Chlamydomonas reinhardtii CHLRE_07g333150v5 (Uncharacterized protein)

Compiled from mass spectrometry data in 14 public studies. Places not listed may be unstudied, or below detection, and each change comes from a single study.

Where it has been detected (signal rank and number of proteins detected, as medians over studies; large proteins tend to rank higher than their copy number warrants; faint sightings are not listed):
- cultured cells | #1400 of 2800 (12 studies, middle half 1200 to 1800)

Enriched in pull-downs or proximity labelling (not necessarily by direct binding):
- uL5c-HA pull-down vs untagged control, both after 15 min at 40 °C — anti-HA pull-downs of plastid ribosomes (uL5c-HA) from Chlamydomonas reinhardtii CC-1690 cells vs anti-HA pull-downs from Chlamydomonas reinhardtii CC-1690 cells without HA-tagged protein — 8.2-fold (n=3)
- VIPP1-TurboID pull-down vs mCherry-TurboID, ambient conditions — streptavidin pull-downs of biotinylated proteins from Chlamydomonas reinhardtii UVM4 cells — quantified only in VIPP1 ambient (n=3)
- VIPP1-TurboID pull-down vs mCherry-TurboID, both after 2 mM H2O2 for 4 h, with added biotin — streptavidin pull-downs of biotinylated proteins from Chlamydomonas reinhardtii UVM4 cells — 660-fold (n=3)
- VIPP2-TurboID pull-down vs mCherry-TurboID, both after 2 mM H2O2 for 4 h, with added biotin — streptavidin pull-downs of biotinylated proteins from Chlamydomonas reinhardtii UVM4 cells — 350-fold (n=3)
- VIPP1-TurboID pull-down vs mCherry-TurboID, ambient conditions, in vitro labeled membranes — streptavidin pull-downs of biotinylated proteins from membrane extracts of Chlamydomonas reinhardtii UVM4 cells — quantified only in VIPP1 ambient (n=3)
- VIPP1-TurboID pull-down vs mCherry-TurboID, both after 2 mM H2O2 for 4 h, in vitro labeled membranes — streptavidin pull-downs of biotinylated proteins from membrane extracts of Chlamydomonas reinhardtii UVM4 cells — quantified only in VIPP1 H2O2 (n=3)